FABP3, Fatty acid binding protein 3 in Canis lupus

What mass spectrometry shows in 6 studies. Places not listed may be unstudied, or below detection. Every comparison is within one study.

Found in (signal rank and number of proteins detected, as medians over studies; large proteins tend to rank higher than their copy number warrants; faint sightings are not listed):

* SI-6 cells (Canis lupus familiaris with Influenza A virus): rank 190 of 1300 (1 study)
* MDCK cells (Canis lupus familiaris with Influenza A virus): rank 420 of 1300 (1 study)
* cerebrospinal fluid: rank 600 of 1000 (1 study)
* endothelial colony-forming cells: rank 1900 of 7200 (1 study)

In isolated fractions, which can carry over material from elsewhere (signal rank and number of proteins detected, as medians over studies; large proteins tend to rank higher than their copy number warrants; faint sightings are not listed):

* dog uterine stromal cells, extracellular vesicles: rank 76 of 2200 (1 study)
* adipose-derived mesenchymal stem cells, culture medium: rank 190 of 770 (1 study)
* cecum, mucus: rank 740 of 2700 (1 study)

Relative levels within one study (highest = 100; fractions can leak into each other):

* stomach mucus 100, cecum mucus 5, proximal colon mucus 3, distal colon mucus 3, down to jejunum mucus 1

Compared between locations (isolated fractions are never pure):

* duodenum vs stomach, in gastrointestinal mucus from dogs: 180x lower (n=2)